== Staphylococcus aureus gap (Glyceraldehyde-3-phosphate dehydrogenase) ==

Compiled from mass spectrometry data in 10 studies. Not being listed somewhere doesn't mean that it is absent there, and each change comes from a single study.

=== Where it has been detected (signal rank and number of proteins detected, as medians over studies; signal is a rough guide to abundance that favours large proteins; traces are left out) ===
- cultured cells — #12 of 1400 (7 studies, 1 to 51)

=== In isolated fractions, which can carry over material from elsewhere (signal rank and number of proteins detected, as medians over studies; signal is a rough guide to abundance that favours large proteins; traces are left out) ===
- cultured cells, cell surface — #34 of 560 (1 study)
- cultured cells, culture medium — #44 of 500 (3 studies, 43 to 47)

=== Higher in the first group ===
- SS1045B (0.5 uM, 18 h) vs DMSO vehicle [culture supernatant (secretome) of methicillin-resistant Staphylococcus aureus MRSA-1369 grown in chemically defined medium]: 3.6× (n=3)

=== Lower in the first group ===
- 6 h vs 3 h of growth [secreted proteins from Staphylococcus aureus USA300 LAC cultures grown in TSB]: 1.7× (n=4)
- growth in milk vs growth on BHI [Staphylococcus aureus JE2 (MRSA) cultures grown on agar]: 1.9× (n=5)